SM 18:0;O2/23:0

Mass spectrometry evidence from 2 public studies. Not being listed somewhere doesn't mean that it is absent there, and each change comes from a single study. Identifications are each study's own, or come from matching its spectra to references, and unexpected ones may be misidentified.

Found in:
medulla (Mus musculus)  2 studies
midbrain (Mus musculus)  2 studies
pons (Mus musculus)  2 studies
thalamus (Mus musculus)  2 studies
cerebral cortex (Mus musculus)  1 study
cerebellum (Mus musculus)  1 study
hippocampus (Mus musculus)  1 study
hypothalamus (Mus musculus)  1 study
olfactory bulb (Mus musculus)  1 study
basal ganglia (Mus musculus)  1 study

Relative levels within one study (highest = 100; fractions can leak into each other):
Mus musculus: medulla 100, pons 79, thalamus 39, cerebellum 26, down to olfactory bulb 7

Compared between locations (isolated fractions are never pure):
cerebellum vs cerebral cortex, in brain regions of 92-week-old wild-type C57BL/6N mice: 2.5× higher (n=16)